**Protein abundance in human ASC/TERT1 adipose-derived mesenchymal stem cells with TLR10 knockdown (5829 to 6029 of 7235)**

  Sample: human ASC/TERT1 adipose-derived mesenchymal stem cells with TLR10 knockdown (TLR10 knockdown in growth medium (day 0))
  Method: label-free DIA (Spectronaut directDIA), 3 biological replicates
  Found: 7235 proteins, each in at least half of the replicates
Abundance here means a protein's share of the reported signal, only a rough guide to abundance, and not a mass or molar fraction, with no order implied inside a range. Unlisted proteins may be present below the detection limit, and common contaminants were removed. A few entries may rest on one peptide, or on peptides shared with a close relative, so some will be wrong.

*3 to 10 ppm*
  Abl interactor 2 (ABI2)
  BRCA1-A complex subunit Abraxas 1 (ABRAXAS1)
  Kynurenine formamidase (AFMID)
  Aftiphilin (AFTPH)
  LIM domain-containing protein ajuba (AJUBA)
  UDP-N-acetylglucosamine transferase subunit ALG13 (ALG13)
  Alsin (ALS2)
  S-adenosylmethionine decarboxylase proenzyme (AMD1)
  Ankyrin repeat and EF-hand domain-containing protein 1 (ANKEF1)
  Rho guanine nucleotide exchange factor 10-like protein (ARHGEF10L)
  AT-rich interactive domain-containing protein 2 (ARID2)
  Cysteine protease ATG4C (ATG4C)
  Renin receptor (ATP6AP2)
  Phospholipid-transporting ATPase IC (ATP8B1)
  Polycomb complex protein BMI-1 (BMI1)
  BolA-like protein 3 (BOLA3)
  Calcium/calmodulin-dependent protein kinase type IV (CAMK4)
  Calcium/calmodulin-dependent protein kinase kinase 1 (CAMKK1)
  Guided entry of tail-anchored proteins factor CAMLG (CAMLG)
  Cytosolic arginine sensor for mTORC1 subunit 2 (CASTOR2)
  Mitochondrial potassium channel (CCDC51)
  Coiled-coil domain-containing protein 71L (CCDC71L)
  Cyclin-D1-binding protein 1 (CCNDBP1)
  CD320 antigen (CD320)
  Cdc42 effector protein 2 (CDC42EP2)
  Cell death-inducing p53-target protein 1 (CDIP1)
  Cell surface hyaluronidase CEMIP2 (CEMIP2)
  Centrosomal protein of 120 kDa (CEP120)
  Centrosomal protein of 41 kDa (CEP41)
  Centrosomal protein of 97 kDa (CEP97)
  Ceramide synthase 6 (CERS6)
  Centrin-2 (CETN2)
  Chromatin assembly factor 1 subunit A (CHAF1A)
  Chromodomain-helicase-DNA-binding protein 1 (CHD1)
  Charged multivesicular body protein 3 (CHMP3)
  Cyclin-dependent kinases regulatory subunit 1 (CKS1B)
  Beta-catenin-interacting protein 1 (CTNNBIP1)
  Triacylglycerol hydrolase DDHD2 (DDHD2)
  Probable ATP-dependent RNA helicase DDX60-like (DDX60L)
  DENN domain-containing protein 5B (DENND5B)
  Rho GTPase-activating protein 7 (DLC1)
  DNA methyltransferase 1-associated protein 1 (DMAP1)
  UDP-N-acetylglucosamine--dolichyl-phosphate N-acetylglucosaminephosphotransferase (DPAGT1)
  Transcription factor COE3 (EBF3)
  ER membrane protein complex subunit 10 (EMC10)
  GTPase Era, mitochondrial (ERAL1)
  N-acetyltransferase ESCO1 (ESCO1)
  Nuclease EXOG, mitochondrial (EXOG)
  Oxaloacetate tautomerase FAHD2B, mitochondrial (FAHD2B)
  Membrane protein FAM174A (FAM174A)
  F-box only protein 38 (FBXO38)
  Fucose-1-phosphate guanylyltransferase (FPGT)
  Growth arrest-specific protein 6 (GAS6)
  Dynein regulatory complex subunit 4 (GAS8)
  Golgi-associated kinase 1B (GASK1B)
  Glycerophosphodiester phosphodiesterase 1 (GDE1)
  Golgin subfamily A member 7 (GOLGA7)
  Protein GOLM2 (GOLM2)
  G patch domain-containing protein 11 (GPATCH11)
  5-taurinomethyluridine-[tRNA] synthase subunit GTPB3, mitochondrial (GTPBP3)
  Glycophorin-C (GYPC)
  E3 ubiquitin-protein ligase HACE1 (HACE1)
  Huntingtin-interacting protein 1-related protein (HIP1R)
  Putative hydroxypyruvate isomerase (HYI)
  Inhibitor of Bruton tyrosine kinase (IBTK)
  Interferon-related developmental regulator 1 (IFRD1)
  Intraflagellar transport protein 57 homolog (IFT57)
  Interleukin-10 receptor subunit beta (IL10RB)
  Integrator complex subunit 10 (INTS10)
  Integrator complex subunit 12 (INTS12)
  Ras GTPase-activating-like protein IQGAP2 (IQGAP2)
  Inositol 1,4,5-trisphosphate receptor-interacting protein (ITPRIP)
  KAT8 regulatory NSL complex subunit 3 (KANSL3)
  ATP-sensitive inward rectifier potassium channel 10 (KCNJ10)
  Lysine-specific demethylase 6A (KDM6A)
  La-related protein 1B (LARP1B)
  Leukocyte receptor cluster member 9 (LENG9)
  Tumor necrosis factor receptor superfamily member 3 (LTBR)
  Transcription factor MafG (MAFG)
  Microtubule-associated serine/threonine-protein kinase 4 (MAST4)
  Protein max (MAX)
  Membrane-bound glycerophospholipid O-acyltransferase 2 (MBOAT2)
  Mucolipin-1 (MCOLN1)
  Mediator of RNA polymerase II transcription subunit 27 (MED27)
  E3 ubiquitin-protein ligase MIB1 (MIB1)
  E3 ubiquitin-protein ligase MIB2 (MIB2)
  MICOS complex subunit MIC10 (MICOS10)
  Mesoderm induction early response protein 1 (MIER1)
  Malonyl-CoA decarboxylase, mitochondrial (MLYCD)
  Male-specific lethal 1 homolog (MSL1)
  Methenyltetrahydrofolate synthase domain-containing protein (MTHFSD)
  Protein NEDD1 (NEDD1)
  Nipped-B-like protein (NIPBL)
  NK-tumor recognition protein (NKTR)
  Neurogenic locus notch homolog protein 1 (NOTCH1)
  Nurim (NRM)
  Protein N-terminal asparagine amidohydrolase (NTAN1)
  Nuclear valosin-containing protein-like (NVL)
  Metalloendopeptidase OMA1, mitochondrial (OMA1)
  Phosphofurin acidic cluster sorting protein 2 (PACS2)
  Pre-B-cell leukemia transcription factor 1 (PBX1)
  Programmed cell death 1 ligand 2 (PDCD1LG2)
  Programmed cell death protein 2 (PDCD2)
  PDZ and LIM domain protein 3 (PDLIM3)
  PDZ domain-containing protein 2 (PDZD2)
  Peroxisome biogenesis factor 2 (PEX2)
  CDP-diacylglycerol--glycerol-3-phosphate 3-phosphatidyltransferase, mitochondrial (PGS1)
  GPI ethanolamine phosphate transferase 1 (PIGN)
  Membrane-associated phosphatidylinositol transfer protein 1 (PITPNM1)
  Patatin-like phospholipase domain-containing protein 2 (PNPLA2)
  DNA-directed RNA polymerases I, II, and III subunit RPABC1 (POLR2E)
  Ribonuclease P/MRP protein subunit POP5 (POP5)
  Phosphopantothenoylcysteine decarboxylase (PPCDC)
  Protoporphyrinogen oxidase (PPOX)
  Mitochondrial ribonuclease P catalytic subunit (PRORP)
  Proteasome assembly chaperone 4 (PSMG4)
  Protein tyrosine phosphatase type IVA 2 (PTP4A2)
  Ras-related protein Rab-35 (RAB35)
  Ras-related protein Rab-6C (RAB6C)
  Ribokinase (RBKS)
  RNA-binding protein 34 (RBM34)
  RNA-binding motif protein, X-linked 2 (RBMX2)
  RCC1 domain-containing protein 1 (RCCD1)
  CAAX prenyl protease 2 (RCE1)
  Arginine-glutamic acid dipeptide repeats protein (RERE)
  Ret finger protein-like 1 (RFPL1)
  Ral guanine nucleotide dissociation stimulator-like 2 (RGL2)
  RANBP2-like and GRIP domain-containing protein 5/6 (RGPD5)
  Rho-related GTP-binding protein RhoB (RHOB)
  E3 ubiquitin-protein ligase RNF146 (RNF146)
  Ribosomal protein S6 kinase alpha-4 (RPS6KA4)
  RNA pseudouridylate synthase domain-containing protein 1 (RPUSD1)
  Sphingosine 1-phosphate receptor 3 (S1PR3)
  Protein Smaug homolog 2 (SAMD4B)
  Histone deacetylase complex subunit SAP30L (SAP30L)
  Sodium channel protein type 1 subunit alpha (SCN1A)
  SEC14-like protein 1 (SEC14L1)
  Selenoprotein S (SELENOS)
  Semaphorin-5A (SEMA5A)
  Beta-sarcoglycan (SGCB)
  SH2B adapter protein 1 (SH2B1)
  SH3KBP1-binding protein 1 (SHKBP1)
  SID1 transmembrane family member 2 (SIDT2)
  Suppressor of IKBKE 1 (SIKE1)
  NAD-dependent protein deacylase sirtuin-6 (SIRT6)
  Monocarboxylate transporter 2 (SLC16A7)
  Solute carrier family 35 member F6 (SLC35F6)
  Sodium-coupled neutral amino acid symporter 2 (SLC38A2)
  Schlafen family member 11 (SLFN11)
  Sarcolemmal membrane-associated protein (SLMAP)
  SWI/SNF-related matrix-associated actin-dependent regulator of chromatin subfamily D member 1 (SMARCD1)
  Smad nuclear-interacting protein 1 (SNIP1)
  Sterol O-acyltransferase 1 (SOAT1)
  Sorbin and SH3 domain-containing protein 1 (SORBS1)
  Sortilin (SORT1)
  Transcription factor Sp3 (SP3)
  Mitochondria-eating protein (SPATA18)
  Spermatogenesis-associated serine-rich protein 2 (SPATS2)
  Msx2-interacting protein (SPEN)
  Protein spire homolog 1 (SPIRE1)
  SRSF protein kinase 1 (SRPK1)
  SRSF protein kinase 2 (SRPK2)
  SS18-like protein 2 (SS18L2)
  CMP-N-acetylneuraminate-beta-1,4-galactoside alpha-2,3-sialyltransferase (ST3GAL3)
  StAR-related lipid transfer protein 3 (STARD3)
  Serine/threonine-protein kinase STK11 (STK11)
  Serine/threonine-protein kinase 25 (STK25)
  Small ubiquitin-related modifier 2 (SUMO2)
  STAGA complex 65 subunit gamma (SUPT7L)
  TGF-beta-activated kinase 1 and MAP3K7-binding protein 2 (TAB2)
  TAF6-like RNA polymerase II p300/CBP-associated factor-associated factor 65 kDa subunit 6L (TAF6L)
  Transcription elongation factor, mitochondrial (TEFM)
  Terminal nucleotidyltransferase 5A (TENT5A)
  Telomeric repeat-binding factor 2 (TERF2)
  Complex I assembly factor TIMMDC1, mitochondrial (TIMMDC1)
  TM2 domain-containing protein 1 (TM2D1)
  Transmembrane protein 231 (TMEM231)
  Transmembrane protein 87B (TMEM87B)
  Protein O-mannosyl-transferase TMTC4 (TMTC4)
  Mitochondrial import receptor subunit TOM6 homolog (TOMM6)
  Torsin-3A (TOR3A)
  Trafficking protein particle complex subunit 2 (TRAPPC2/TRAPPC2B)
  Trafficking protein particle complex subunit 6A (TRAPPC6A)
  Transcription intermediary factor 1-alpha (TRIM24)
  Testis-specific Y-encoded-like protein 6 (TSPYL6)
  Tetratricopeptide repeat protein 7A (TTC7A)
  Regulator of nonsense transcripts 3A (UPF3A)
  Unhealthy ribosome biogenesis protein 2 homolog (URB2)
  Ubiquitin carboxyl-terminal hydrolase 11 (USP11)
  Vascular endothelial zinc finger 1 (VEZF1)
  Vacuolar protein sorting-associated protein 37B (VPS37B)
  Vacuolar protein sorting-associated protein 72 homolog (VPS72)
  Visinin-like protein 1 (VSNL1)
  GATOR2 complex protein WDR24 (WDR24)
  Exportin-6 (XPO6)
  Zinc finger CCHC-type and RNA-binding motif-containing protein 1 (ZCRB1)
  Palmitoyltransferase ZDHHC4 (ZDHHC4)
  Zinc finger FYVE domain-containing protein 21 (ZFYVE21)
  Zinc finger protein 281 (ZNF281)
  Zinc finger protein 318 (ZNF318)
  Zinc finger protein 589 (ZNF589)